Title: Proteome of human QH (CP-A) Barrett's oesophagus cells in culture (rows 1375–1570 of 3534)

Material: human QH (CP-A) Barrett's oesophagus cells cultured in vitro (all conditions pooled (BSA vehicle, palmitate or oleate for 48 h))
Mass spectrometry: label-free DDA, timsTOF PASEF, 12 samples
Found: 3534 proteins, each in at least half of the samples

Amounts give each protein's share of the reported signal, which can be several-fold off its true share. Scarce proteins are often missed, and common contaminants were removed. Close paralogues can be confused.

1375. RIMOC1 – RAB7A-interacting MON1-CCZ1 complex subunit 1 [A6NDU8]: 0.013%
1376. SEPTIN10 – Septin-10 [Q9P0V9]: 0.013%
1377. NUDC – Nuclear migration protein nudC [Q9Y266]: 0.013%
1378. ACACA – Acetyl-CoA carboxylase 1 [Q13085]: 0.013%
1379. CNBP – CCHC-type zinc finger nucleic acid binding protein [P62633]: 0.013%
1380. EML2 – Echinoderm microtubule-associated protein-like 2 [O95834]: 0.013%
1381. IMPA1 – Inositol monophosphatase 1 [P29218]: 0.013%
1382. PARD3 – Partitioning defective 3 homolog [Q8TEW0]: 0.013%
1383. DNAJB1 – DnaJ homolog subfamily B member 1 [P25685]: 0.013%
1384. SUMF2 – Inactive C-alpha-formylglycine-generating enzyme 2 [Q8NBJ7]: 0.013%
1385. CBX1 – Chromobox protein homolog 1 [P83916]: 0.013%
1386. SGTA – Small glutamine-rich tetratricopeptide repeat-containing protein alpha [O43765]: 0.013%
1387. NAA15 – N-alpha-acetyltransferase 15, NatA auxiliary subunit [Q9BXJ9]: 0.013%
1388. USP10 – Ubiquitin carboxyl-terminal hydrolase 10 [Q14694]: 0.013%
1389. STAMBP – STAM-binding protein [O95630]: 0.013%
1390. DNAJC7 – DnaJ homolog subfamily C member 7 [Q99615]: 0.013%
1391. ASS1 – Argininosuccinate synthase [P00966]: 0.013%
1392. ADRM1 – Proteasomal ubiquitin receptor ADRM1 [Q16186]: 0.013%
1393. SF3B2 – Splicing factor 3B subunit 2 [Q13435]: 0.013%
1394. UCHL3 – Ubiquitin carboxyl-terminal hydrolase isozyme L3 [P15374]: 0.013%
1395. MAP1B – Microtubule-associated protein 1B [P46821]: 0.013%
1396. AIMP2 – Aminoacyl tRNA synthase complex-interacting multifunctional protein 2 [Q13155]: 0.013%
1397. ENSA – Alpha-endosulfine [O43768]: 0.013%
1398. CSNK2B – Casein kinase II subunit beta [P67870]: 0.013%
1399. AHNAK2 – Protein AHNAK2 [Q8IVF2]: 0.013%
1400. WDR26 – WD repeat-containing protein 26 [Q9H7D7]: 0.013%
1401. SRRM2 – Serine/arginine repetitive matrix protein 2 [Q9UQ35]: 0.013%
1402. NUCB2 – Nucleobindin-2 [P80303]: 0.013%
1403. CDC73 – Parafibromin [Q6P1J9]: 0.013%
1404. TRAPPC3 – Trafficking protein particle complex subunit 3 [O43617]: 0.013%
1405. CCAR1 – Cell division cycle and apoptosis regulator protein 1 [Q8IX12]: 0.013%
1406. SRRT – Serrate RNA effector molecule homolog [Q9BXP5]: 0.013%
1407. RPS6KA1 – Ribosomal protein S6 kinase alpha-1 [Q15418]: 0.012%
1408. RRAD – GTP-binding protein RAD [P55042]: 0.012%
1409. EIF5B – Eukaryotic translation initiation factor 5B [O60841]: 0.012%
1410. NFS1 – Cysteine desulfurase [Q9Y697]: 0.012%
1411. TXLNA – Alpha-taxilin [P40222]: 0.012%
1412. LIN7C/LIN7A – Protein lin-7 homolog C [Q9NUP9]: 0.012%
1413. COA4 – Cytochrome c oxidase assembly factor 4 homolog, mitochondrial [Q9NYJ1]: 0.012%
1414. DOCK4 – Dedicator of cytokinesis protein 4 [Q8N1I0]: 0.012%
1415. GMPS – GMP synthase [glutamine-hydrolyzing] [P49915]: 0.012%
1416. GTF2I – General transcription factor II-I [P78347]: 0.012%
1417. TXNL1 – Thioredoxin-like protein 1 [O43396]: 0.012%
1418. IST1 – IST1 homolog [P53990]: 0.012%
1419. SRRM1 – Serine/arginine repetitive matrix protein 1 [Q8IYB3]: 0.012%
1420. MAP2K2 – Dual specificity mitogen-activated protein kinase kinase 2 [P36507]: 0.012%
1421. RBM8A – RNA-binding protein 8A [Q9Y5S9]: 0.012%
1422. ABCC3 – ATP-binding cassette sub-family C member 3 [O15438]: 0.012%
1423. ACSL4 – Long-chain-fatty-acid--CoA ligase 4 [O60488]: 0.012%
1424. LSM5 – U6 snRNA-associated Sm-like protein LSm5 [Q9Y4Y9]: 0.012%
1425. CUL2 – Cullin-2 [Q13617]: 0.012%
1426. COL7A1 – Collagen alpha-1(VII) chain [Q02388]: 0.012%
1427. TMPO – Lamina-associated polypeptide 2, isoform alpha [P42166]: 0.012%
1428. GGCT – Gamma-glutamylcyclotransferase [O75223]: 0.012%, detected in 9 of 12
1429. RANBP2 – E3 SUMO-protein ligase RanBP2 [P49792]: 0.012%
1430. PSMD11 – 26S proteasome non-ATPase regulatory subunit 11 [O00231]: 0.012%
1431. SLC25A4 – ADP/ATP translocase 1 [P12235]: 0.012%
1432. RAB11FIP5 – Rab11 family-interacting protein 5 [Q9BXF6]: 0.012%
1433. PABPN1/BCL2L2 – Polyadenylate-binding protein 2 [Q86U42]: 0.012%
1434. MAPK1 – Mitogen-activated protein kinase 1 [P28482]: 0.012%
1435. MMUT – Methylmalonyl-CoA mutase, mitochondrial [P22033]: 0.012%
1436. CSDE1 – Cold shock domain-containing protein E1 [O75534]: 0.012%
1437. ANXA7 – Annexin A7 [P20073]: 0.012%
1438. RPP30 – Ribonuclease P protein subunit p30 [P78346]: 0.012%
1439. LRBA – Lipopolysaccharide-responsive and beige-like anchor protein [P50851]: 0.012%
1440. UBQLN4 – Ubiquilin-4 [Q9NRR5]: 0.012%, detected in 11 of 12
1441. MRRF – Ribosome-recycling factor, mitochondrial [Q96E11]: 0.012%
1442. EIF3D – Eukaryotic translation initiation factor 3 subunit D [O15371]: 0.012%
1443. GMPR2 – GMP reductase 2 [Q9P2T1]: 0.012%
1444. STMN1 – Stathmin [P16949]: 0.012%
1445. PIP4K2A – Phosphatidylinositol 5-phosphate 4-kinase type-2 alpha [P48426]: 0.012%
1446. RTF1 – RNA polymerase-associated protein RTF1 homolog [Q92541]: 0.012%
1447. PITPNA – Phosphatidylinositol transfer protein alpha isoform [Q00169]: 0.012%
1448. PPP1R14B/LIMK2 – Protein phosphatase 1 regulatory subunit 14B [Q96C90]: 0.012%
1449. COTL1 – Coactosin-like protein [Q14019]: 0.012%
1450. PRNP – Major prion protein [P04156]: 0.012%
1451. LSM2 – U6 snRNA-associated Sm-like protein LSm2 [Q9Y333]: 0.012%
1452. POGZ – Pogo transposable element with ZNF domain [Q7Z3K3]: 0.012%, detected in 11 of 12
1453. NOMO1 – BOS complex subunit NOMO1 [Q15155]: 0.012%
1454. GLB1 – Beta-galactosidase [P16278]: 0.012%
1455. MTX2 – Metaxin-2 [O75431]: 0.012%
1456. ALCAM – CD166 antigen [Q13740]: 0.012%
1457. CIAPIN1 – Anamorsin [Q6FI81]: 0.012%
1458. PEX11B – Peroxisomal membrane protein 11B [O96011]: 0.012%
1459. GSR – Glutathione reductase, mitochondrial [P00390]: 0.012%
1460. VPS33B – Vacuolar protein sorting-associated protein 33B [Q9H267]: 0.012%
1461. SART1 – U4/U6.U5 tri-snRNP-associated protein 1 [O43290]: 0.012%
1462. RBM12 – RNA-binding protein 12 [Q9NTZ6]: 0.012%
1463. HMGCL – Hydroxymethylglutaryl-CoA lyase, mitochondrial [P35914]: 0.012%
1464. GOT2 – Aspartate aminotransferase, mitochondrial [P00505]: 0.012%
1465. PRKAG1 – 5'-AMP-activated protein kinase subunit gamma-1 [P54619]: 0.012%
1466. DNAJC11 – DnaJ homolog subfamily C member 11 [Q9NVH1]: 0.012%
1467. CLPTM1 – Putative lipid scramblase CLPTM1 [O96005]: 0.012%
1468. RBM14 – RNA-binding protein 14 [Q96PK6]: 0.012%
1469. ATG3 – Ubiquitin-like-conjugating enzyme ATG3 [Q9NT62]: 0.012%
1470. PHLDB2 – Pleckstrin homology-like domain family B member 2 [Q86SQ0]: 0.012%
1471. MCAM – Cell surface glycoprotein MUC18 [P43121]: 0.012%
1472. ASL – Argininosuccinate lyase [P04424]: 0.012%
1473. PIP4K2C – Phosphatidylinositol 5-phosphate 4-kinase type-2 gamma [Q8TBX8]: 0.012%
1474. BROX – BRO1 domain-containing protein BROX [Q5VW32]: 0.012%
1475. HMGB3 – High mobility group protein B3 [O15347]: 0.012%
1476. NCLN – BOS complex subunit NCLN [Q969V3]: 0.012%
1477. BLVRB – Flavin reductase (NADPH) [P30043]: 0.012%
1478. METAP2 – Methionine aminopeptidase 2 [P50579]: 0.012%
1479. PCCA – Propionyl-CoA carboxylase alpha chain, mitochondrial [P05165]: 0.012%
1480. CRELD1 – Protein disulfide isomerase CRELD1 [Q96HD1]: 0.012%
1481. KDELR2 – ER lumen protein-retaining receptor 2 [P33947]: 0.012%
1482. ABCE1 – ATP-binding cassette sub-family E member 1 [P61221]: 0.012%
1483. EIF2AK2 – Interferon-induced, double-stranded RNA-activated protein kinase [P19525]: 0.012%
1484. DDX42 – ATP-dependent RNA helicase DDX42 [Q86XP3]: 0.012%
1485. HDDC2 – 5'-deoxynucleotidase HDDC2 [Q7Z4H3]: 0.012%
1486. DDX18 – ATP-dependent RNA helicase DDX18 [Q9NVP1]: 0.012%
1487. SNX2 – Sorting nexin-2 [O60749]: 0.012%
1488. DKC1 – H/ACA ribonucleoprotein complex subunit DKC1 [O60832]: 0.011%
1489. ALDH1B1 – Aldehyde dehydrogenase X, mitochondrial [P30837]: 0.011%
1490. CPOX – Oxygen-dependent coproporphyrinogen-III oxidase, mitochondrial [P36551]: 0.011%
1491. VAV2 – Guanine nucleotide exchange factor VAV2 [P52735]: 0.011%
1492. MYO6 – Unconventional myosin-VI [Q9UM54]: 0.011%
1493. SUMO1 – Small ubiquitin-related modifier 1 [P63165]: 0.011%
1494. RPL36A – Large ribosomal subunit protein eL42 [P83881]: 0.011%
1495. TBCD – Tubulin-specific chaperone D [Q9BTW9]: 0.011%
1496. VPS45 – Vacuolar protein sorting-associated protein 45 [Q9NRW7]: 0.011%
1497. VAC14 – Protein VAC14 homolog [Q08AM6]: 0.011%
1498. TRIM28 – Transcription intermediary factor 1-beta [Q13263]: 0.011%
1499. GFPT1 – Glutamine--fructose-6-phosphate aminotransferase [isomerizing] 1 [Q06210]: 0.011%
1500. FDFT1 – Squalene synthase [P37268]: 0.011%, detected in 11 of 12
1501. COPZ1 – Coatomer subunit zeta-1 [P61923]: 0.011%
1502. PSMD10 – 26S proteasome non-ATPase regulatory subunit 10 [O75832]: 0.011%
1503. S100P – Protein S100-P [P25815]: 0.011%
1504. IDI1 – Isopentenyl-diphosphate Delta-isomerase 1 [Q13907]: 0.011%
1505. EIF2A – Eukaryotic translation initiation factor 2A [Q9BY44]: 0.011%
1506. SERPINB9 – Serpin B9 [P50453]: 0.011%
1507. MARS1 – Methionine--tRNA ligase, cytoplasmic [P56192]: 0.011%
1508. GALK1 – Galactokinase [P51570]: 0.011%
1509. SEH1L – Nucleoporin SEH1 [Q96EE3]: 0.011%
1510. FAU – Ubiquitin-like FUBI-ribosomal protein eS30 fusion protein [P62861]: 0.011%
1511. BCAT2 – Branched-chain-amino-acid aminotransferase, mitochondrial [O15382]: 0.011%
1512. PNN – Pinin [Q9H307]: 0.011%
1513. TCERG1 – Transcription elongation regulator 1 [O14776]: 0.011%
1514. GRIA2/GRIA1/GRIA3 – Glutamate receptor 2 [P42262]: 0.011%
1515. PCBP1 – Poly(rC)-binding protein 1 [Q15365]: 0.011%
1516. SRSF10 – Serine/arginine-rich splicing factor 10 [O75494]: 0.011%
1517. ACIN1 – Apoptotic chromatin condensation inducer in the nucleus [Q9UKV3]: 0.011%
1518. SMC2 – Structural maintenance of chromosomes protein 2 [O95347]: 0.011%
1519. DCPS – m7GpppX diphosphatase [Q96C86]: 0.011%
1520. COPS2 – COP9 signalosome complex subunit 2 [P61201]: 0.011%
1521. PML – Protein PML [P29590]: 0.011%
1522. RPS23 – Small ribosomal subunit protein uS12 [P62266]: 0.011%
1523. BCAS2 – Pre-mRNA-splicing factor SPF27 [O75934]: 0.011%
1524. MYCBP – c-Myc-binding protein [Q99417]: 0.011%
1525. PCBP2 – Poly(rC)-binding protein 2 [Q15366]: 0.011%
1526. SART3 – Spliceosome associated factor 3, U4/U6 recycling protein [Q15020]: 0.011%
1527. RABGAP1 – Rab GTPase-activating protein 1 [Q9Y3P9]: 0.011%
1528. SMARCE1 – SWI/SNF-related matrix-associated actin-dependent regulator of chromatin subfamily E member 1 [Q969G3]: 0.011%
1529. SUPV3L1 – ATP-dependent RNA helicase SUPV3L1, mitochondrial [Q8IYB8]: 0.011%
1530. LANCL1 – Glutathione S-transferase LANCL1 [O43813]: 0.011%
1531. NIPSNAP1 – Protein NipSnap homolog 1 [Q9BPW8]: 0.011%
1532. PCK2 – Phosphoenolpyruvate carboxykinase [GTP], mitochondrial [Q16822]: 0.011%
1533. GAS6 – Growth arrest-specific protein 6 [Q14393]: 0.011%
1534. BAIAP2 – BAR/IMD domain-containing adapter protein 2 [Q9UQB8]: 0.011%
1535. ARPC5 – Actin-related protein 2/3 complex subunit 5 [O15511]: 0.011%
1536. RBBP9 – Serine hydrolase RBBP9 [O75884]: 0.011%
1537. AP2S1 – AP-2 complex subunit sigma [P53680]: 0.011%
1538. CRYZ – Quinone oxidoreductase [Q08257]: 0.011%
1539. GLRX3 – Glutaredoxin-3 [O76003]: 0.011%
1540. MPST – 3-mercaptopyruvate sulfurtransferase [P25325]: 0.011%
1541. UPF1 – Regulator of nonsense transcripts 1 [Q92900]: 0.011%
1542. SNRPF – Small nuclear ribonucleoprotein F [P62306]: 0.011%, detected in 9 of 12
1543. DARS2 – Aspartate--tRNA ligase, mitochondrial [Q6PI48]: 0.011%
1544. ARMT1 – Damage-control phosphatase ARMT1 [Q9H993]: 0.011%
1545. GDA – Guanine deaminase [Q9Y2T3]: 0.011%
1546. MAN2B1 – Lysosomal alpha-mannosidase [O00754]: 0.011%
1547. ARHGEF1 – Rho guanine nucleotide exchange factor 1 [Q92888]: 0.011%
1548. BAG3 – BAG family molecular chaperone regulator 3 [O95817]: 0.011%
1549. TST – Thiosulfate sulfurtransferase [Q16762]: 0.011%
1550. TAP2 – Antigen peptide transporter 2 [Q03519]: 0.011%
1551. PLAA – Phospholipase A-2-activating protein [Q9Y263]: 0.011%
1552. TSG101 – Tumor susceptibility gene 101 protein [Q99816]: 0.011%
1553. IGF2BP3 – Insulin-like growth factor 2 mRNA-binding protein 3 [O00425]: 0.011%
1554. THUMPD1 – THUMP domain-containing protein 1 [Q9NXG2]: 0.011%
1555. PTGES2 – Prostaglandin E synthase 2 [Q9H7Z7]: 0.011%
1556. XPOT – Exportin-T [O43592]: 0.011%
1557. COA6 – Cytochrome c oxidase assembly factor 6 homolog [Q5JTJ3]: 0.011%
1558. MAVS – Mitochondrial antiviral-signaling protein [Q7Z434]: 0.011%, detected in 8 of 12
1559. VDAC3 – Non-selective voltage-gated ion channel VDAC3 [Q9Y277]: 0.011%
1560. SEC62 – Translocation protein SEC62 [Q99442]: 0.011%, detected in 11 of 12
1561. PPP3R1 – Calcineurin subunit B type 1 [P63098]: 0.011%
1562. SUGP1 – SURP and G-patch domain-containing protein 1 [Q8IWZ8]: 0.011%
1563. SFXN3 – Sideroflexin-3 [Q9BWM7]: 0.011%
1564. MYH11 – Myosin-11 [P35749]: 0.011%
1565. NENF – Neudesin [Q9UMX5]: 0.011%
1566. DAP3 – Small ribosomal subunit protein mS29 [P51398]: 0.011%, detected in 11 of 12
1567. TPR – Nucleoprotein TPR [P12270]: 0.011%
1568. TAGLN – Transgelin [Q01995]: 0.011%
1569. MBNL1 – Muscleblind-like protein 1 [Q9NR56]: 0.011%
1570. IRF2BP2 – Interferon regulatory factor 2-binding protein 2 [Q7Z5L9]: 0.011%